**EMG1 N1-specific pseudouridine methyltransferase (EMG1), Bos taurus**

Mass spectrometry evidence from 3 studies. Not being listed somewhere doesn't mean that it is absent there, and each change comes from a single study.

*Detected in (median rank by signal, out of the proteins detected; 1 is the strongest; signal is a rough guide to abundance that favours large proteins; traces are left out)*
• blastocyst — #1300 of 2300 (1 study)
• MDBK cells (Bos taurus with Caprine alphaherpesvirus 1) — #1500 of 3100 (1 study)
• MDBK cells — #1600 of 3100 (1 study)
• myoblasts — #2800 of 4800 (1 study)

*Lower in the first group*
• primary bovine myoblast lines derived from skeletal muscle and expanded in culture | conventional differentiation medium vs undifferentiated myoblasts in myoblast medium | 1.9× (n=2)